**Effect of growth at 37 °C versus 30 °C on metabolites of atg32 null Saccharomyces cerevisiae**

Yeast lacking Atg32, the outer mitochondrial membrane receptor that targets mitochondria for autophagic degradation, were grown on glycerol–ethanol medium at 30 °C or 37 °C. These cells can still carry out general autophagy but cannot perform mitophagy. Their metabolites were profiled by gas chromatography–mass spectrometry.

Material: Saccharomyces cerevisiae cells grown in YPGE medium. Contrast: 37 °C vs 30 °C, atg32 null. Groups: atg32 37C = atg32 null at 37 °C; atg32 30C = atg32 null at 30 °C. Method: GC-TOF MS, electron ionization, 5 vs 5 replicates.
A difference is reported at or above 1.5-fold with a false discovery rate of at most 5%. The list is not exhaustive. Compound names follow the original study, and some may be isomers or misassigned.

Of 129 compounds compared, 5 were higher and 1 lower in “atg32 37C” than in “atg32 30C”.

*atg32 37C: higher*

| compound | factor | consistent replicates | q |
| --- | --- | --- | --- |
| Glycerol 3-phosphate | 2.1× | 5/5 | 0.002 |
| 2-Hydroxyglutaric acid | 2.1× | 5/5 | 0.02 |
| Citric acid | 2× | 5/5 | 0.04 |
| Histidine | 1.8× | 5/5 | 0.002 |
| myo-Inositol | 1.8× | 5/5 | 0.008 |

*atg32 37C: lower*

| name | factor | consistent replicates | q |
| --- | --- | --- | --- |
| Orotic acid | 4.8× | 5/5 | 0.001 |

Citric acid, glycerol 3-phosphate, myo-inositol, histidine and 2-hydroxyglutaric acid all rise about twofold at 37 °C. Orotic acid falls nearly fivefold, matching the drop seen in wild-type and atg3 null cells under the same shift.